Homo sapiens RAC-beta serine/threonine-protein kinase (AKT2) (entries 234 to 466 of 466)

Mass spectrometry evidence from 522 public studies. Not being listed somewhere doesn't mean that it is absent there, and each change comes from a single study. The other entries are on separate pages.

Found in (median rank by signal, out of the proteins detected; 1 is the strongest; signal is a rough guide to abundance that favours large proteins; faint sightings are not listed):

* colorectal tumor | rank 4100 of 8000 (2 studies, 4000 to 4300)
* prostate cancer cells | rank 4200 of 8400 (2 studies, 3700 to 4700)
* 293T cells (Homo sapiens with Severe acute respiratory syndrome coronavirus 2) | rank 4000 of 7600 (1 study)
* LM2 cells | rank 4000 of 7400 (1 study)
* HaCaT cells (Homo sapiens with Human alphaherpesvirus 1) | rank 3500 of 5800 (1 study)
* bone marrow mesenchymal stem cells | rank 3900 of 7100 (1 study)
* IMR-90 cells | rank 4000 of 7500 (1 study)
* bronchial epithelial cells (Homo sapiens with Severe acute respiratory syndrome-related coronavirus) | rank 3400 of 5400 (1 study)
* AML cells | rank 3800 of 6600 (1 study)
* MelJuSo cells | rank 3800 of 6700 (1 study)
* MV4-11 cells | rank 3900 of 7000 (4 studies, 3300 to 4100)
* Huh7 cells (Homo sapiens with Severe acute respiratory syndrome coronavirus 2) | rank 4100 of 7600 (1 study)
* pelvis | rank 3400 of 5400 (1 study)
* induced neurons | rank 4100 of 7600 (3 studies, 2500 to 5200)
* myotubes | rank 3200 of 4800 (1 study)
* HaCaT cells | rank 4300 of 8400 (3 studies, 3500 to 4700)
* KURAMOCHI cells | rank 3300 of 5100 (1 study)
* iPSC-derived microglia | rank 3900 of 6700 (2 studies, 3500 to 4200)
* HFFF-TERT fibroblasts (Homo sapiens with Human betaherpesvirus 5) | rank 4200 of 7800 (1 study)
* SH-SY5Y cells | rank 4300 of 8400 (9 studies, middle half 3600 to 4800)
* glioma stem cells | rank 4400 of 8500 (2 studies, 3800 to 4900)
* iPSC-derived astrocytes | rank 3900 of 6900 (2 studies, 3900 to 4000)
* naive T cells | rank 3500 of 5400 (1 study)
* T47D cells | rank 3500 of 5300 (4 studies, 2400 to 3900)
* Calu-3 cells | rank 4100 of 7400 (2 studies, 4000 to 4200)
* melanoma | rank 4100 of 7400 (2 studies, 3300 to 4800)
* OV81.2 cells | rank 4000 of 7200 (1 study)
* MIA PaCa-2 cells | rank 4000 of 7000 (3 studies, 3500 to 4700)
* SW1463 cells | rank 4400 of 8600 (1 study)
* SUM159PT cells | rank 3800 of 6400 (3 studies, 2900 to 3900)
* skin tumor | rank 3800 of 6500 (1 study)
* KM12L4a cells | rank 3600 of 5600 (1 study)
* iPSC-derived neuronal cells | rank 4200 of 7600 (1 study)
* EOL-1 cells | rank 3700 of 5900 (1 study)
* left atrium | rank 3500 of 5300 (1 study)
* PNT1A cells | rank 3500 of 5300 (1 study)
* tumor pericytes | rank 3600 of 5600 (1 study)
* AC16 cells | rank 3900 of 6500 (2 studies, 3500 to 4300)
* iPSC-derived dopaminergic neurons | rank 4500 of 8800 (1 study)
* lymphoma cell lines | rank 4600 of 9100 (1 study)
* giant cell tumor of bone cells | rank 4100 of 7000 (1 study)
* KG-1a cells | rank 3800 of 6000 (1 study)
* CD4+ CAR-T cells | rank 3500 of 5100 (1 study)
* ML-2 cells | rank 3700 of 5800 (1 study)
* IGROV1 cells | rank 3500 of 5200 (1 study)
* SKM-1 cells | rank 3800 of 6000 (1 study)
* pelvis bone marrow | rank 3600 of 5500 (1 study)
* iPSC-derived myoblasts | rank 3700 of 5700 (1 study)
* bronchial epithelial cells (Homo sapiens with Severe acute respiratory syndrome coronavirus 2) | rank 3600 of 5400 (1 study)
* induced pluripotent stem cells | rank 4400 of 7800 (8 studies, middle half 4100 to 4700)
* HCT116 cells | rank 4400 of 7800 (9 studies, middle half 4000 to 4800)
* luminal progenitor cells | rank 3800 of 5800 (1 study)
* medulloblastoma | rank 4300 of 7700 (2 studies, 3800 to 4900)
* PL-21 cells | rank 3800 of 5700 (1 study)
* placenta barrier model | rank 4200 of 7000 (1 study)
* HAP1 cells | rank 4200 of 7200 (8 studies, middle half 3900 to 4400)
* right atrium | rank 3600 of 5300 (1 study)
* THP-1 cells | rank 3900 of 6100 (7 studies, 2400 to 4000)
* gingival fibroblasts (Homo sapiens with Human alphaherpesvirus 1) | rank 3600 of 5200 (1 study)
* monocyte-derived macrophages | rank 3800 of 5700 (3 studies, 1400 to 3800)
* interventricular septum | rank 3700 of 5400 (1 study)
* HepG2 cells | rank 4500 of 7800 (9 studies, middle half 4200 to 4900)
* PSN1 cells | rank 4800 of 8900 (1 study)
* kidney tubulointerstitium | rank 4200 of 6800 (1 study)
* pericytes | rank 4100 of 6500 (1 study)
* HUVEC-CS cells | rank 3900 of 5900 (1 study)
* LGG275 astrocytoma cells | rank 3700 of 5300 (1 study)
* lung tumor | rank 4100 of 6600 (2 studies, 4100 to 4200)
* SD-1 cells | rank 3900 of 5700 (1 study)
* A-498 cells | rank 4400 of 7400 (1 study)
* kidney cortex | rank 4000 of 6200 (1 study)
* NCI-H1568 cells | rank 4300 of 7200 (1 study)
* fibroblasts (Homo sapiens with Human betaherpesvirus 5) | rank 4200 of 6900 (1 study)
* cancer cell lines | rank 4300 of 6900 (2 studies, 4100 to 4500)
* EGI-1 cells | rank 3900 of 5800 (1 study)
* OCI-AML5 cells | rank 3900 of 5900 (1 study)
* PLB-985 cells | rank 4000 of 5900 (1 study)
* osteosarcoma cells | rank 4300 of 7100 (1 study)
* MOLM-13 cells | rank 4000 of 5800 (3 studies, 2600 to 4100)
* double-positive cells | rank 3900 of 5800 (1 study)
* valve interstitial cells | rank 4500 of 7600 (1 study)
* midbrain organoids | rank 4100 of 6300 (1 study)
* adrenal gland | rank 4100 of 6300 (3 studies, 2000 to 4300)
* Mono-Mac-6 cells | rank 4000 of 6000 (1 study)
* leukemic stem/progenitor cells | rank 4600 of 7800 (1 study)
* MM6 cells | rank 4000 of 5900 (1 study)
* HFFF2 cells | rank 4300 of 6700 (1 study)
* pericytes (Homo sapiens with Human immunodeficiency virus 1 with Severe acute respiratory syndrome coronavirus 2) | rank 4200 of 6500 (1 study)
* iPSC-derived midbrain progenitor cells | rank 4300 of 6700 (1 study)
* DU145 cells | rank 4100 of 6000 (1 study)
* iPSC-derived endothelial cells | rank 4300 of 6700 (1 study)
* SNU-C5 cells (Homo sapiens with Escherichia coli) | rank 5000 of 9100 (1 study)
* pericytes (Homo sapiens with Severe acute respiratory syndrome coronavirus 2) | rank 4300 of 6500 (1 study)
* D283 Med cells | rank 5200 of 9600 (1 study)
* SNU-C5 cells | rank 4800 of 8000 (1 study)
* Kasumi-1 cells | rank 4100 of 5900 (1 study)
* prostate cancer organoids | rank 4500 of 7100 (1 study)
* SK-MEL-2 cells | rank 4300 of 6600 (1 study)
* EBC-1 cells | rank 4500 of 7100 (1 study)
* LPS141 cells | rank 4400 of 6600 (1 study)
* lentoid bodies | rank 5000 of 8700 (1 study)
* H460 cells | rank 4400 of 6500 (1 study)
* GSC456 glioblastoma stem cells | rank 4500 of 7000 (1 study)
* microglia | rank 4600 of 7200 (1 study)
* iPSC-derived cardiomyocytes | rank 5100 of 8800 (2 studies, 4300 to 5800)
* CD34+ hematopoietic stem/progenitor cells | rank 4500 of 7000 (1 study)
* mobilized peripheral blood CD34+ cells | rank 5000 of 8300 (1 study)
* liver sinusoidal endothelial cells | rank 4500 of 6800 (1 study)
* HFFF-TERT fibroblasts (Homo sapiens with human cytomegalovirus) | rank 4700 of 7300 (1 study)
* liver endothelial cells | rank 5200 of 8400 (1 study)
* MEG-01 cells | rank 4900 of 7400 (1 study)
* NCI-H1975 cells | rank 5100 of 7900 (1 study)
* blood outgrowth endothelial cells | rank 5200 of 8300 (1 study)
* MAST109 cells | rank 5400 of 8700 (1 study)
* Mast97 cells | rank 5500 of 8700 (1 study)
* KCNR cells | rank 5500 of 8700 (1 study)
* cardiac endothelial cells | rank 5500 of 8400 (1 study)
* kidney endothelial cells | rank 5600 of 8500 (1 study)
* HUVEC | rank 5700 of 8900 (2 studies, 5600 to 5800)
* lung endothelial cells | rank 5600 of 8500 (1 study)
* SK-N-BE(2) cells | rank 5300 of 7600 (1 study)
* aortic endothelial cells | rank 5800 of 8600 (1 study)
* brain endothelial cells | rank 5800 of 8500 (1 study)

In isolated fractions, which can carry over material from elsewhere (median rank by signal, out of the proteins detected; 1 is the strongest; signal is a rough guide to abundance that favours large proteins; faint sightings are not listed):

* SiHa cells, cytoplasm | rank 53 of 2200 (1 study)
* Jurkat cells, extracellular vesicles | rank 300 of 4600 (1 study)
* PANC-1 cells, extracellular vesicles | rank 260 of 2500 (1 study)
* fibroblasts, cytosol | rank 1400 of 6100 (1 study)
* fibroblasts, cytosol (Homo sapiens with Murine respirovirus) | rank 1400 of 5900 (1 study)

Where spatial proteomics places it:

* cytosol | U2OS cells, HEK293 cells, SGBS adipocytes, SGBS preadipocytes, CFBE41o- cells, A549 cells

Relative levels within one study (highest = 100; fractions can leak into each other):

* thyroid cancer cells 100, haematopoietic and lymphoid cancer cell lines 81, skin cancer cell lines 73, pleura cancer cell lines 70, down to bone cancer cell lines 41
* SK-BR-3 cells 100, MCF7 cells 84, LCC2 cells 75, HCC1954 cells 74, down to HCC1569 cells 56
* HCC1599 cells 100, MDA-MB-453 cells 41, BT-549 cells 40, MDA-MB-231 cells 39, down to HCC1937 cells 31
* foreskin fibroblasts 100, embryoid bodies 58, induced pluripotent stem cells 53
* SU.86.86 cells 100, COR-L24 cells 66, TT cells 57, KYSE-270 cells 5
* adipocytes 100, white adipose tissue 48, stromal vascular fraction 22
* RPE1 cells 100, U2OS cells 77, HEK293T cells 57, HCT116 cells 51
* HLF cells 100, HLE cells 84, HuH-1 cells 83, Hep3B cells 82, down to HuH-6 cells 47
* Jurkat cells 100, BLM cells 88, SK-MEL-147 cells 83, MCF7 cells 70, down to NCI-H1975 cells 29
* PANC-1 cells 100, HPAC cells 27, Panc 10.05 cells 13, MIA PaCa-2 cells 11, down to AsPC-1 cells 4
* Jurkat cells 100, A549 cells 94, U2OS cells 78, HEK293 cells 54, down to HepG2 cells 14
* HLF cells 100, HLE cells 84, HuH-1 cells 83, Hep3B cells 83, down to PH5CM-LTb1 cells 35
* PANC-1 cells 100, PANC-1 and stellate cell co-culture 81
* PANC-1 cells 100, PANC-1 and stellate cell co-culture 88
* NIH:OVCAR-3 cells 100, KURAMOCHI cells 35, IGROV1 cells 28, ES-2 cells 24, down to A2780 cells 15
* MDA-MB-231 cells 100, BT-549 cells 91, MCF10A cells 42

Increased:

* 22Rv1 prostate cancer cells vs benign RWPE-1 cells, both in MEM, in human 22Rv1 prostate cancer cells vs human RWPE-1 benign prostate epithelial cells: 2.1-fold (n=3)
* c9+FTLD-TDP vs healthy control, in brain tissue from human donors: 6.1-fold (n=10)
* BT-549 triple-negative breast cancer cells vs non-tumorigenic MCF-10A cells, in human BT-549 breast cancer cells vs human MCF-10A breast epithelial cells: 2.2-fold (n=9)
* SARS-CoV-2 infection (24 h) vs mock, in human Calu-3 cells: 1.5-fold (n=3)
* heat shock vs control, in crude chromatin fraction of human HEK293 cells: 9.1-fold (n=3)
* heat shock followed by recovery vs control, in crude chromatin fraction of human HEK293 cells: 8.4-fold (n=3)
* induced hepatocytes vs iPSCs, both control, in induced hepatocytes differentiated from human iPSCs in culture vs human induced pluripotent stem cells: 1.6-fold (n=5)
* day 1 vs day 0 of neuronal differentiation, in H9 human embryonic stem cells differentiating into induced neurons by NGN2 induction: 1.4-fold (n=2)
* day 2 vs day 0 of neuronal differentiation, in H9 human embryonic stem cells differentiating into induced neurons by NGN2 induction: 1.6-fold (n=2)
* day 4 vs day 0 of neuronal differentiation, in H9 human embryonic stem cells differentiating into induced neurons by NGN2 induction: 1.5-fold (n=2)
* day 6 vs day 0 of neuronal differentiation, in H9 human embryonic stem cells differentiating into induced neurons by NGN2 induction: 1.3-fold (n=2); this study has 3 more such comparisons
* day 14 of neuronal differentiation vs undifferentiated iPSCs, in human KOLF2.1J iPSCs differentiated into neurons in culture: 2.2-fold (n=5)
* HSV-1 (MOI 1, 5 days) vs mock infection, in human iPSC-derived (KOLF2.1J) neurons differentiated for 21 days: 1.5-fold (n=3)
* LNCaP prostate cancer cells vs benign RWPE-1 cells, both in MEM, in human LNCaP prostate cancer cells vs human RWPE-1 benign prostate epithelial cells: 2-fold (n=3)
* 10 nM R1881 vs ethanol vehicle, in human LNCaP cells grown in charcoal-stripped serum medium: 1.6-fold (n=3)
* MDA-MB-231 triple-negative breast cancer cells vs non-tumorigenic MCF-10A cells, in human MDA-MB-231 breast cancer cells vs human MCF-10A breast epithelial cells: 2.4-fold (n=9)
* PC3 prostate cancer cells vs benign RWPE-1 cells, both in MEM, in human PC3 prostate cancer cells vs human RWPE-1 benign prostate epithelial cells: 1.8-fold (n=3)
* H2O2 (5 min) vs untreated, in chromatin fraction of human U2OS cells: 3.7-fold (n=4)

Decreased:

* CR-1-31-B (10 nM, 36 h) vs DMSO, in human A375 melanoma cells: 2-fold (n=4)
* CR-1-31-B (10 nM, 36 h) vs DMSO, in BRAF-inhibitor-resistant human A375R melanoma cells selected with PLX4032: 1.9-fold (n=4)
* EBV infection (4 days) vs uninfected, in primary B cells isolated from human peripheral blood and cultured: 1.3-fold (n=3)
* EBV infection (14 days) vs uninfected, in primary B cells isolated from human peripheral blood and cultured: 1.3-fold (n=3)
* EBV infection (28 days) vs uninfected, in primary B cells isolated from human peripheral blood and cultured: 1.5-fold (n=3)
* everolimus vs DMSO, in CT5-3hTERT cancer-associated fibroblast spheroids: 1.7-fold (n=3)
* omipalisib vs DMSO, in CT5-3hTERT cancer-associated fibroblast spheroids: 1.7-fold (n=3)
* NUP58 hypomorphic mutant clones vs empty vector control, both early passage, in human HAP1 cells: 1.3-fold (n=3)
* BI03058451 (1 µM, 24 h) vs DMSO, in human HEK293 cells: 1.3-fold (n=3)
* cycloheximide (100 µg/ml, 24 h) vs DMSO, in human HEK293 cells: 1.3-fold (n=3)
* CC-885 (1 µM, 24 h) vs DMSO, in human HEK293 cells: 1.3-fold (n=3)
* COX6B1 knockout vs wild type, in human HEK293 cells: 1.6-fold (n=3)
* doxycycline-induced SPG7 E409Q vs uninduced (DMSO), in human HEK cells with inducible His-tagged SPG7: 1.6-fold (n=5)
* miR-940 overexpression vs control pre-miR transfection, in human HT-1080 fibrosarcoma cells: 4.8-fold (n=4)
* day 7 vs day 0 of differentiation, in human imBMEP-A immortalized bone marrow erythroid progenitor cells: 2.3-fold (n=8)
* DMAG-17 (3 days) vs untreated, in proliferative early-passage human IMR90 lung fibroblasts: 1.6-fold (n=3)
* iPSC 201B7 vs parental dermal fibroblasts, in human induced pluripotent stem cells 201B7 vs human dermal fibroblasts HDF1388 in culture: 2-fold (n=3)
* day 7 of differentiation vs day 0 iPSCs, in human Ff-I01 iPSCs differentiated into hepatocyte-like cells in 2D culture: 1.5-fold (n=3)
* day 9 of differentiation vs day 0 iPSCs, in human Ff-I01 iPSCs differentiated into hepatocyte-like cells in 2D culture: 1.4-fold (n=3)
* day 11 of differentiation vs day 0 iPSCs, in human Ff-I01 iPSCs differentiated into hepatocyte-like cells in 2D culture: 1.5-fold (n=3)
* day 13 of differentiation vs day 0 iPSCs, in human Ff-I01 iPSCs differentiated into hepatocyte-like cells in 2D culture: 1.4-fold (n=3)
* day 17 of differentiation vs day 0 iPSCs, in human Ff-I01 iPSCs differentiated into hepatocyte-like cells in 2D culture: 2.4-fold (n=2)
* hepatocellular carcinoma tumor vs adjacent non-tumor tissue, in liver tissue from patients with hepatocellular carcinoma: 1.7-fold (n=124)
* hepatocellular carcinoma tumor vs matched adjacent non-tumor tissue, in liver tissue of hepatocellular carcinoma patients: 2.6-fold (n=8)
* hepatocellular carcinoma tumor vs adjacent non-tumorous liver, in immune cell-depleted cell pellets (tumor, hepatocyte and stromal cells) from liver tissue of patients with hepatocellular carcinoma: 2-fold (n=29)
* tamoxifen-resistant (TAMR) vs parental, both serum-starved and unstimulated, in human MCF7 breast cancer cells: 1.6-fold (n=3)
* TR-57 (150 nM, 48 h) vs DMSO vehicle, in human MDA-MB-231 triple-negative breast cancer cells: 1.8-fold (n=11)
* JPH203 vs untreated, in human MIA PaCa-2 pancreatic cancer cells: 1.4-fold (n=3)
* 500 nM brequinar (7 days) vs DMSO, in human PaTu-8902 pancreatic cancer cells: 1.5-fold (n=3)
* 5 uM brequinar (7 days) vs DMSO, in human PaTu-8902 pancreatic cancer cells: 1.5-fold (n=3)
* long-term zinc treatment vs untreated, in human PC-3 prostate cancer cells: 2.2-fold (n=3)
* compound T (48 h) vs DMSO, in human PC3 cells: 1.5-fold (n=3)
* β-boswellic acid (50 µM, 48 h) vs untreated, in human PC-3 prostate cancer cells: 1.9-fold (n=3)
* day 8 vs day 0 of neuronal induction, 2D culture, in human ReNcell neural stem cells differentiated into neurons: 1.3-fold (n=2)
* 10 µM TBBPA vs DMSO (8 days), in in vitro differentiated human SGBS adipocytes: 1.7-fold (n=4)

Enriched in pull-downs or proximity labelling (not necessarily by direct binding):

* GFP-METTL9 pull-down vs GFP alone, in GFP-Trap pull-downs from human HEK-293 T-REx Flp-In cells: quantified only in GFP-METTL9 (n=3)
* LYN-miniTurbo pull-down vs GFP-miniTurbo, both DMSO, in streptavidin pull-downs of miniTurbo proximity labelling in human Flp-In T-REx 293 cells: 3.7-fold (n=3)
* XO44 probe vs no probe, in XO44 kinase-probe pull-downs from human HEK293T cells: 2.5-fold (n=2)
* probe XO44 (2 µM, 1 h) vs DMSO, in probe-labelled proteins enriched by NeutrAvidin pull-down from human Jurkat cells: 2.9-fold (n=3)
* XO44 probe vs DMSO without probe, in streptavidin pull-downs from human MV4-11 cells: quantified only in MV4-11 XO44 (n=2)
* StcE E447D pull-down vs unenriched lysate, in StcE E447D mucin pull-downs from human OVCAR-3 ovarian cancer cell lysate vs human OVCAR-3 ovarian cancer cell lysate: 21-fold (n=3)

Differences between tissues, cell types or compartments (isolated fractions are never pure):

* primary adipocytes vs stromal vascular fraction, in Homo sapiens: 4.6-fold higher (n=7)
* nucleus vs cytosol, resting cells, in Homo sapiens CD4+ T cells: 4.7-fold lower (n=3)
* membrane/organelle fraction vs cytosol, resting cells, in Homo sapiens CD4+ T cells: 3-fold lower (n=3)
* fibroblasts vs iPSCs, in Homo sapiens: 1.9-fold higher (n=3)
* foreskin fibroblasts vs H9 embryonic stem cells, in Homo sapiens: 1.4-fold higher (n=3)
* foreskin fibroblasts vs HS980 embryonic stem cells, in Homo sapiens: 1.5-fold higher (n=3)
* HT-29 cells vs iPSCs, in Homo sapiens: 1.3-fold higher (n=3)
* 30,000 g pellet vs 10,000 g pellet, in extracellular vesicles from conditioned medium of human Jurkat cells: 1.7-fold higher (n=3)
* 100,000 g pellet vs 10,000 g pellet, in extracellular vesicles from conditioned medium of human Jurkat cells: 2.1-fold higher (n=3)
* KURAMOCHI vs NIHOVCAR3 cells, in Homo sapiens: 2.9-fold lower (n=6)
* liver sinusoidal endothelial cells vs hepatocytes, in Homo sapiens: 3.6-fold lower (n=3)
* fast-twitch vs slow-twitch fibers, before training, in Homo sapiens skeletal muscle fibers: 1.6-fold higher (n=5)
* fibroblast-like synoviocytes vs mesenchymal stromal cells, in Homo sapiens: 1.6-fold higher (n=5)
* whole adipose tissue vs stromal vascular fraction, in Homo sapiens: 2.3-fold higher (n=7)

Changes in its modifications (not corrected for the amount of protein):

* S126 phosphorylation (P31751): 10% serum (10 min) vs untreated, in human BT-474 cells: 1.6-fold lower (n=4)
* S126 phosphorylation (P31751): 10% serum (10 min) vs untreated, in human cardiac myocytes (HCM) in culture: 1.9-fold lower (n=4)
* S126 phosphorylation (P31751): 10% serum (10 min) vs untreated, in human ML-1 cells: 1.7-fold lower (n=4)
* S34 phosphorylation (P31751): vvDD-IL2 vaccinia virus infection vs mock, in human PANC-1 pancreatic carcinoma cells: 1.3-fold higher (n=4)
* S447 phosphorylation (P31751): 2 µM rosiglitazone vs solvent control, in differentiated human SGBS adipocytes at day 12: 4.2-fold higher (n=4)
* S458 phosphorylation (P31751): 2 µM rosiglitazone vs solvent control, in differentiated human SGBS adipocytes at day 12: 5.3-fold higher (n=4)
* S474 phosphorylation (P31751): 10% serum (10 min) vs untreated, in human cardiac myocytes (HCM) in culture: 23-fold higher (n=4)
* S474 phosphorylation (P31751): 10% serum (10 min) vs untreated, in human HaCaT cells: 7.8-fold higher (n=4)
* S474 phosphorylation (P31751): 10% serum (10 min) vs untreated, in human HepG2 cells: 110-fold higher (n=4)
* S474 phosphorylation (P31751): 10% serum (10 min) vs untreated, in human MIA PaCa-2 cells: 18-fold higher (n=4)
* S474 phosphorylation (P31751): 10% serum (10 min) vs untreated, in human ML-1 cells: 21-fold higher (n=4)
* S474 phosphorylation (P31751): 8 days vs 0 min of differentiation, in human pluripotent stem cells differentiating into cerebral organoids: 1.7-fold higher (n=4)
* T306 phosphorylation (P31751): 30 min anti-IgM stimulation vs unstimulated, both with DMSO solvent, in human BL-2 Burkitt lymphoma cells: 1.8-fold higher (n=2)
* T451 phosphorylation (P31751): okadaic acid vs untreated, in human retinal pigment epithelial cells: 1.9-fold lower (n=3)
* T451 phosphorylation (P31751): 2 µM rosiglitazone vs solvent control, in differentiated human SGBS adipocytes at day 12: 6-fold higher (n=4)